PF3D7_0518200 – SWIB/MDM2 domain-containing protein in Plasmodium falciparum [C0H4E7]

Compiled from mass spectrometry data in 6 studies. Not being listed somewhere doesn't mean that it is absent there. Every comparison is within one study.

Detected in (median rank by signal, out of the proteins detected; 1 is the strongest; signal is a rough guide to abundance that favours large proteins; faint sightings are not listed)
• gametocytes — #370 of 4300 (1 study)
• stage V gametocytes — #400 of 2300 (1 study)
• cultured cells — #750 of 3800 (2 studies, 480 to 1000)
• asexual blood stage (Plasmodium falciparum with Homo sapiens) — #1200 of 5900 (1 study)
• cultured cells (Plasmodium falciparum with Homo sapiens) — #870 of 2500 (1 study)

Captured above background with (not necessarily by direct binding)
• H3K4me3 peptide vs unmodified peptide, in histone H3 tail peptide pull-downs from nuclear extract of mixed-stage asexual Plasmodium falciparum 3D7 parasites: 3x (n=10)